RARS1 (Arginine--tRNA ligase, cytoplasmic) in Sus scrofa

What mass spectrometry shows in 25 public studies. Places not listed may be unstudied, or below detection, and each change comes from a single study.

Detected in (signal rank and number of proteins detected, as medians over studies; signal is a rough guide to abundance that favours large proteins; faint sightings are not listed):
  IPEC-J2 cells (Sus scrofa with Salmonella enterica)	no. 170 of 2100 (1 study)
  IPEC-J2 cells	no. 190 of 2000 (1 study)
  pancreatic ductal organoids	no. 400 of 8300 (1 study)
  pancreas	no. 470 of 6500 (2 studies, 370 to 560)
  endometrium	no. 420 of 5100 (1 study)
  oocytes	no. 320 of 1700 (1 study)
  granulosa cells	no. 510 of 3700 (2 studies, 390 to 620)
  anterior pituitary cells	no. 750 of 6400 (1 study)
  airway leukocytes	no. 560 of 2400 (1 study)
  jejunum	no. 440 of 1300 (1 study)
  jejunum (Sus scrofa domesticus with Porcine epidemic diarrhea virus)	no. 440 of 1300 (1 study)
  artery	no. 580 of 2100 (1 study)
  lung	no. 840 of 4200 (2 studies, 780 to 890)
  lung lower lobe	no. 760 of 3200 (1 study)
  lung upper lobe	no. 740 of 2900 (1 study)
  cerebral cortex	no. 940 of 4600 (1 study)
  liver	no. 1100 of 5600 (1 study)
  skeletal muscle	no. 820 of 3000 (1 study)
  caudate nucleus	no. 1100 of 5100 (1 study)
  heart	no. 880 of 2400 (1 study)
  lung	no. 1200 of 4600 (1 study)
  breast	no. 880 of 2200 (1 study)
  sperm	no. 850 of 1800 (1 study)
  kidney	no. 1200 of 3300 (1 study)
  longissimus dorsi muscle	no. 1600 of 5100 (1 study)
  heart left ventricle	no. 1400 of 3500 (1 study)
  heart	no. 960 of 1400 (1 study)

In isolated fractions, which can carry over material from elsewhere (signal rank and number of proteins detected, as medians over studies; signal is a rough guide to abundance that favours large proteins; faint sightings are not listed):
  artery, decellularized extracellular matrix	no. 510 of 2400 (1 study)
  gastric parietal cells, tubulovesicles	no. 660 of 2400 (1 study)